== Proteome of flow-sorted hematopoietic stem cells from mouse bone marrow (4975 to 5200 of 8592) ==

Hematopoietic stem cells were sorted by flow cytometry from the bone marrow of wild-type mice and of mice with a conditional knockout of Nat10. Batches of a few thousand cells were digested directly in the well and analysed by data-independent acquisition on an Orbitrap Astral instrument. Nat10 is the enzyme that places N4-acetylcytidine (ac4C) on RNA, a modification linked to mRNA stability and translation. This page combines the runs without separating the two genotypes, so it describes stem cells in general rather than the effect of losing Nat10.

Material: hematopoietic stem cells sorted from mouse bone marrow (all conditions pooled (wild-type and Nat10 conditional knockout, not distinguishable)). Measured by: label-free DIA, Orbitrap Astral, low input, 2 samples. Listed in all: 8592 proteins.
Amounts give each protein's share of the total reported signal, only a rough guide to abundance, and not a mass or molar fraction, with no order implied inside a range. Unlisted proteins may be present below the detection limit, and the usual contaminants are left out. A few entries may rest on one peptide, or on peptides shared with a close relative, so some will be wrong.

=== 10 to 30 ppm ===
• Beta-centractin (Actr1b)
• Acylphosphatase-2 (Acyp2)
• Adhesion G protein-coupled receptor F5 (Adgrf5)
• Arf-GAP with GTPase, ANK repeat and PH domain-containing protein 3 (Agap3)
• Transcription factor Gibbin (Ahdc1)
• Alsin (Als2)
• Ankyrin repeat and MYND domain-containing protein 2 (Ankmy2)
• Adenine nucleotide translocase lysine N-methyltransferase (Antkmt)
• Brefeldin A-inhibited guanine nucleotide-exchange protein 2 (Arfgef2)
• Rho guanine nucleotide exchange factor 15 (Arhgef15)
• ADP-ribosylation factor-like protein 10 (Arl10)
• Aryl hydrocarbon receptor nuclear translocator (Arnt)
• Cyclic AMP-dependent transcription factor ATF-2 (Atf2)
• Sodium/potassium-transporting ATPase subunit beta-2 (Atp1b2)
• Ataxin-1-like (Atxn1l)
• Ataxin-3 (Atxn3)
• N-acetyllactosaminide beta-1,3-N-acetylglucosaminyltransferase 2 (B3GNT2)
• BRISC and BRCA1-A complex member 2 (Babam2)
• Bcl2-associated agonist of cell death (Bad)
• BLOC-1-related complex subunit 7 (Borcs7)
• Membrane protein BRI3 (Bri3)
• BSD domain-containing protein 1 (Bsdc1)
• Biotinidase (Btd)
• C1GALT1-specific chaperone 1 (C1galt1c1)
• Calcium-binding protein 39-like (Cab39l)
• Calcium/calmodulin-dependent protein kinase type II subunit gamma (Camk2g)
• Calpain-7 (Capn7)
• Protein CASC3 (Casc3)
• E3 ubiquitin-protein ligase CBL-B (Cblb)
• Chromobox protein homolog 6 (Cbx6)
• Ubiquitin-conjugating enzyme E2 R1 (Cdc34)
• Protein CDV3 (Cdv3)
• Centromere protein H (Cenph)
• Centrosomal protein of 57 kDa (Cep57)
• Chloride channel protein ClC-Ka (Clcnka)
• COMM domain-containing protein 2 (Commd2)
• COP9 signalosome complex subunit 7b (Cops7b)
• Heme A synthase COX15 (Cox15)
• Cytochrome c oxidase copper chaperone (Cox17)
• Protein disulfide isomerase Creld2 (Creld2)
• Carboxy-terminal domain RNA polymerase II polypeptide A small phosphatase 1 (Ctdsp1)
• Cystinosin (Ctns)
• CWF19-like protein 2 (Cwf19l2)
• Cytochrome b-245 light chain (Cyba)
• NADPH oxidase 2 (Cybb)
• Cytochrome P450 4V2 (Cyp4v2)
• CYFIP-related Rac1 interactor A (Cyria)
• Disabled homolog 2-interacting protein (Dab2ip)
• Death-associated protein kinase 2 (Dapk2)
• DDB1- and CUL4-associated factor 5 (Dcaf5)
• Deoxycytidylate deaminase (Dctd)
• Peroxisomal 2,4-dienoyl-CoA reductase [(3E)-enoyl-CoA-producing] (Decr2)
• Dynein axonemal assembly factor 10 (Dnaaf10)
• Diphthine methyltransferase (Dph7)
• Nondiscriminating glutamyl-tRNA synthetase EARS2, mitochondrial (Ears2)
• Eukaryotic translation initiation factor 3 subunit M (Eif3m)
• Elongator complex protein 5 (Elp5)
• Band 4.1-like protein 3 (Epb41l3)
• Ectopic P granules protein 5 homolog (Epg5)
• EPM2A-interacting protein 1 (Epm2aip1)
• GTPase Era, mitochondrial (Eral1)
• Ergosterol biosynthetic protein 28 homolog (Erg28)
• Protein FAM234A (Fam234a)
• Protein FAM98A (Fam98a)
• F-box only protein 4 (Fbxo4)
• High affinity immunoglobulin epsilon receptor subunit alpha (Fcer1a)
• Fasciculation and elongation protein zeta-2 (Fez2)
• FYVE, RhoGEF and PH domain-containing protein 3 (Fgd3)
• Folliculin (Flcn)
• GRB2-associated-binding protein 1 (Gab1)
• Gamma-aminobutyric acid receptor-associated protein-like 2 (Gabarapl2)
• Endothelial transcription factor GATA-2 (Gata2)
• Glycerophosphodiester phosphodiesterase 1 (Gde1)
• Glucocorticoid modulatory element-binding protein 1 (Gmeb1)
• Guanine nucleotide-binding protein G(i) subunit alpha-3 (Gnai3)
• Platelet glycoprotein V (Gp5)
• HAUS augmin-like complex subunit 4 (Haus4)
• HEAT repeat-containing protein 5A (Heatr5a)
• 3 beta-hydroxysteroid dehydrogenase type 7 (Hsd3b7)
• Hyccin (Hycc1)
• Immunoglobulin heavy constant epsilon (IGHE)
• Immunoglobulin heavy constant mu (Ighm)
• Interleukin-1 receptor antagonist protein (Il1rn)
• Importin-8 (Ipo8)
• Immunoglobulin superfamily containing leucine-rich repeat protein (Islr)
• Lysine-specific histone demethylase 1B (Kdm1b)
• Protein KHNYN (Khnyn)
• Kinetochore-associated protein 1 (Kntc1)
• Krev interaction trapped protein 1 (Krit1)
• Kinase suppressor of Ras 1 (Ksr1)
• Kynurenine--oxoglutarate transaminase 3 (Kyat3)
• Laminin subunit beta-2 (Lamb2)
• Protein lin-37 homolog (Lin37)
• Protein-lysine 6-oxidase (Lox)
• Low-density lipoprotein receptor-related protein 5 (Lrp5)
• Transforming growth factor beta activator LRRC32 (Lrrc32)
• Protein LTV1 homolog (Ltv1)
• MAD2L1-binding protein (Mad2l1bp)
• Repressor of RNA polymerase III transcription MAF1 homolog (Maf1)
• Mitogen-activated protein kinase kinase kinase 2 (Map3k2)
• MAU2 chromatid cohesion factor homolog (Mau2)
• Membrane-bound acylglycerophosphatidylinositol O-acyltransferase MBOAT7 (Mboat7)
• Calcium uniporter protein, mitochondrial (Mcu)
• Histone-lysine N-methyltransferase MECOM (Mecom)
• Mediator of RNA polymerase II transcription subunit 20 (Med20)
• Mediator of RNA polymerase II transcription subunit 29 (Med29)
• Mediator of RNA polymerase II transcription subunit 9 (Med9)
• Ribosome assembly protein METTL17, mitochondrial (Mettl17)
• Lactadherin (Mfge8)
• Molybdate-anion transporter (Mfsd5)
• MICAL-like protein 2 (Micall2)
• Misshapen-like kinase 1 (Mink1)
• Mitochondrial intermediate peptidase (Mipep)
• C-type mannose receptor 2 (Mrc2)
• Small ribosomal subunit protein uS12m (Mrps12)
• Small ribosomal subunit protein bS6m (Mrps6)
• Mitochondrial transcription rescue factor 1 (Mtres1)
• Protein MTSS 2 (Mtss2)
• Mevalonate kinase (Mvk)
• Myosin-11 (Myh11)
• N-alpha-acetyltransferase 30 (Naa30)
• Condensin-2 complex subunit H2 (Ncaph2)
• Neurochondrin (Ncdn)
• Nuclear receptor coactivator 1 (Ncoa1)
• Nuclear receptor coactivator 3 (Ncoa3)
• NADH dehydrogenase (ubiquinone) complex I, assembly factor 6 (Ndufaf6)
• NFATC2-interacting protein (Nfatc2ip)
• Nuclear factor 1 X-type (Nfix)
• Omega-amidase NIT2 (Nit2)
• NPC intracellular cholesterol transporter 2 (Npc2)
• Neuropilin-2 (Nrp2)
• Non-structural maintenance of chromosomes element 3 homolog (Nsmce3)
• Protein N-terminal glutamine amidohydrolase (Ntaq1)
• Inactive ubiquitin thioesterase OTULINL (Otulinl)
• 3-oxoacyl-[acyl-carrier-protein] synthase, mitochondrial (Oxsm)
• Palmdelphin (Palmd)
• Peroxisomal N(1)-acetyl-spermine/spermidine oxidase (Paox)
• Protein mono-ADP-ribosyltransferase PARP10 (Parp10)
• PAX-interacting protein 1 (Paxip1)
• [Pyruvate dehydrogenase [acetyl-transferring]]-phosphatase 1, mitochondrial (Pdp1)
• PDZK1-interacting protein 1 (Pdzk1ip1)
• Peroxisomal biogenesis factor 39 (Pex39)
• 6-phosphofructo-2-kinase/fructose-2,6-bisphosphatase 2 (Pfkfb2)
• PHD finger protein 14 (Phf14)
• Phosphorylase b kinase regulatory subunit beta (Phkb)
• Pleckstrin homology-like domain family B member 1 (Phldb1)
• Pleckstrin homology-like domain family B member 2 (Phldb2)
• PHD and RING finger domain-containing protein 1 (Phrf1)
• Plasminogen (Plg)
• DNA polymerase beta (Polb)
• DNA polymerase epsilon subunit 2 (Pole2)
• DNA-directed RNA polymerases I, II, and III subunit RPABC5 (Polr2l)
• DNA-directed RNA polymerase II subunit GRINL1A (Polr2m)
• DNA-directed RNA polymerase III subunit RPC8 (Polr3h)
• DNA-directed RNA polymerase, mitochondrial (Polrmt)
• Protein O-linked-mannose beta-1,4-N-acetylglucosaminyltransferase 2 (Pomgnt2)
• Protein kinase C eta type (Prkch)
• Pre-mRNA-splicing factor 18 (Prpf18)
• UPF0688 protein C1orf174 homolog (Q80WR5)
• Queuine tRNA-ribosyltransferase accessory subunit 2 (Qtrt2)
• Rab11 family-interacting protein 5 (Rab11fip5)
• Ras-related protein Rab-20 (Rab20)
• Ras-related protein Rab-7L1 (Rab29)
• Rab9 effector protein with kelch motifs (Rabepk)
• Retinoblastoma-like protein 1 (Rbl1)
• Retinol dehydrogenase 13 (Rdh13)
• ATP-dependent DNA helicase Q1 (Recql)
• DNA-binding protein REPIN1 (Repin1)
• Reticulophagy regulator 2 (Retreg2)
• RNA-binding region-containing protein 3 (Rnpc3)
• Pseudouridylate synthase RPUSD4, mitochondrial (Rpusd4)
• Secretory carrier-associated membrane protein 1 (Scamp1)
• Septin-10 (Septin10)
• Leucine-rich repeat protein SHOC-2 (Shoc2)
• Peroxisomal membrane protein PMP34 (Slc25a17)
• Solute carrier family 25 member 45 (Slc25a45)
• GDP-fucose transporter 1 (Slc35c1)
• Solute carrier family 35 member E1 (Slc35e1)
• Large neutral amino acids transporter small subunit 4 (Slc43a2)
• Anion exchange protein 2 (Slc4a2)
• Large neutral amino acids transporter small subunit 2 (Slc7a8)
• Cyclic GMP-AMP phosphodiesterase SMPDL3A (Smpdl3a)
• Sorting nexin-11 (Snx11)
• Protein SPT2 homolog (Spty2d1)
• Sequestosome-1 (Sqstm1)
• CMP-N-acetylneuraminate-beta-galactosamide-alpha-2,3-sialyltransferase 2 (St3gal2)
• Double-stranded RNA-binding protein Staufen homolog 2 (Stau2)
• Syntaxin-2 (Stx2)
• SUN domain-containing ossification factor (Suco)
• Sulfite oxidase, mitochondrial (Suox)
• Transcription initiation factor TFIID subunit 1 (Taf1)
• Serine/threonine-protein kinase TAO1 (Taok1)
• TBC1 domain family member 2B (Tbc1d2b)
• Telomeric repeat-binding factor 1 (Terf1)
• Transferrin receptor protein 2 (Tfr2)
• TLC domain-containing protein 3A (Tlcd3a)
• Transducin-like enhancer protein 1 (Tle1)
• Transducin-like enhancer protein 3 (Tle3)
• Serine/threonine-protein kinase tousled-like 1 (Tlk1)
• Translation machinery-associated protein 16 (Tma16)
• Transmembrane protein 131 (Tmem131)
• Transmembrane protein 177 (Tmem177)
• Transmembrane protein 230 (Tmem230)
• Transmembrane protein 53 (Tmem53)
• Transmembrane protein 59 (Tmem59)
• Transmembrane and ubiquitin-like domain-containing protein 1 (Tmub1)
• Tenascin (Tnc)
• Mitochondrial import receptor subunit TOM40B (Tomm40l)
• Tripeptidyl-peptidase 1 (Tpp1)
• TRAF3-interacting JNK-activating modulator (Traf3ip3)
• Three-prime repair exonuclease 1 (Trex1)
• tRNA (adenine(58)-N(1))-methyltransferase non-catalytic subunit TRM6 (Trmt6)
• Tetratricopeptide repeat protein 5 (Ttc5)
• Terminal uridylyltransferase 4 (Tut4)
• Putative E3 ubiquitin-protein ligase UBR7 (Ubr7)
• Ubiquitin-related modifier 1 (Urm1)
• Vesicle transport protein USE1 (Use1)
• ATPase WRNIP1 (Wrnip1)
• Xyloside xylosyltransferase 1 (Xxylt1)
• Transcriptional coactivator YAP1 (Yap1)
• 3'-5' RNA helicase YTHDC2 (Ythdc2)
• Zinc finger and BTB domain-containing protein 7C (Zbtb7c)
• Zinc finger CCCH-type antiviral protein 1-like (Zc3hav1l)
• Zinc fingers and homeoboxes protein 3 (Zhx3)
• Cytoplasmic 60S subunit biogenesis factor ZNF622 (Znf622)
• Zinc-regulated GTPase metalloprotein activator 1 (Zng1)